== Ribosomal large subunit pseudouridine synthase C (rluC), Escherichia coli ==

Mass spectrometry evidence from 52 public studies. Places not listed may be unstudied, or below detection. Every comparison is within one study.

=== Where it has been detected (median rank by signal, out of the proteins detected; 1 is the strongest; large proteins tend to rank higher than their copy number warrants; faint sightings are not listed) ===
- cultured cells (Escherichia coli with Escherichia virus T7)	no. 400 of 2700 (1 study)
- cultured cells	no. 750 of 1900 (40 studies, middle half 600 to 1000)
- cultured cells (Escherichia coli with Escherichia phage hildybeyeler)	no. 1000 of 2400 (1 study)
- biofilm	no. 1100 of 2100 (2 studies, 900 to 1200)

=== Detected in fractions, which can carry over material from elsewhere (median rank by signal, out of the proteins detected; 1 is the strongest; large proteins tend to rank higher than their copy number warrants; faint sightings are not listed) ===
- cultured cells, 50S ribosomal subunits	no. 66 of 560 (1 study)
- cultured cells, 40S particles	no. 94 of 1000 (1 study)
- cultured cells, OOPS interphase	no. 100 of 1100 (1 study)
- cultured cells, membrane vesicles, gradient fraction 2	no. 110 of 760 (1 study)
- cultured cells, membrane vesicles, gradient fraction 10	no. 220 of 1100 (1 study)
- cultured cells, ribosomes	no. 190 of 660 (1 study)
- cultured cells, membrane vesicles	no. 290 of 1500 (1 study)
- cultured cells, membrane vesicles, gradient fraction 11	no. 350 of 1900 (1 study)
- cultured cells, 50S ribosomal particles	no. 240 of 860 (1 study)
- cultured cells, 30S ribosomal particles	no. 300 of 1000 (1 study)
- cultured cells, membrane vesicles, gradient fraction 8	no. 440 of 2000 (1 study)
- cultured cells, membrane vesicles, gradient fraction 3	no. 460 of 1600 (1 study)
- cultured cells, membranes	no. 580 of 2000 (1 study)

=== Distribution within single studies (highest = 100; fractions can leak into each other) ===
- fractions of cultured cells: membrane vesicles, gradient fraction 2 100, membrane vesicles, gradient fraction 11 50, membrane vesicles 50, membrane vesicles, gradient fraction 10 49, down to membrane vesicles, gradient fraction 5 20

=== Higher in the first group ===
- aerobic vs anaerobic growth, wild type, in uropathogenic Escherichia coli CFT073 cells grown in MOPS glucose minimal medium: 1.5× (n=3)
- 45 min outgrowth vs stationary phase (0 min), in Escherichia coli K-12 cells growing in LB: 2.1× (n=2)
- 90 min outgrowth vs stationary phase (0 min), in Escherichia coli K-12 cells growing in LB: 4.3× (n=2)
- 40S particles vs 50S particles, both in rneΔMTS strain, in 40S particles from sucrose gradients of Escherichia coli K-12 cells vs 50S ribosomal particles from sucrose gradients of Escherichia coli K-12 cells: 2.4× (n=4)
- nitroxoline-resistant mutant M10 vs wild type, in Escherichia coli ATCC 25922 grown to early stationary phase in Mueller-Hinton broth: 1.8× (n=4)
- corramycin (0.125x MIC) vs DMSO, in Escherichia coli ATCC 25922 cells grown in LB to early stationary phase: 1.7× (n=4)
- K4M* strain vs K4e parental strain, in engineered formatotrophic Escherichia coli K4 strains: 7.4× (n=3)
- evolved K4Me1 vs K4e parental strain, in engineered formatotrophic Escherichia coli K4 strains: 5.4× (n=3)
- evolved K4Me2 vs K4e parental strain, in engineered formatotrophic Escherichia coli K4 strains: 6.3× (n=3)
- glucose plus casamino acids vs glucose only, strain LY177, in Escherichia coli cells grown in M9 minimal medium: 2× (n=3)
- lyophilized vs flash-frozen cell pellets before bead-beating, in cultured Escherichia coli K-12 MG1655 cells grown in LB broth: 6.1× (n=5)

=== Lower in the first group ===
- 20S particles vs 30S particles, both in rneΔMTS strain, in 20S particles from sucrose gradients of Escherichia coli K-12 cells vs 30S ribosomal particles from sucrose gradients of Escherichia coli K-12 cells: 2.9× (n=3)
- exponential phase vs lag phase, in Escherichia coli K-12 DH5α cells grown in M9LB medium: 1.3× (n=3)
- early stationary phase vs exponential phase, in Escherichia coli K-12 DH5α cells grown in M9LB medium: 1.4× (n=3)
- exponential phase vs lag phase, in OOPS interphase (protein-RNA adducts) from UV-cross-linked Escherichia coli K-12 DH5α cells grown in M9LB medium: 1.5× (n=3)
- 5x rnpA49 amplification vs rnpA49 parent, both at 30 C, in Escherichia coli K-12 MG1655 cultures: 1.3× (n=2)
- 5x rnpA49 amplification vs rnpA49 parent, both at 40 C, in Escherichia coli K-12 MG1655 cultures: 1.6× (n=2)

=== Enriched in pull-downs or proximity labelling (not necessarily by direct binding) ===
- Resc4 pull-down vs column without bait, in soluble lysate of Escherichia coli on Ni-NTA columns: 19× (n=2)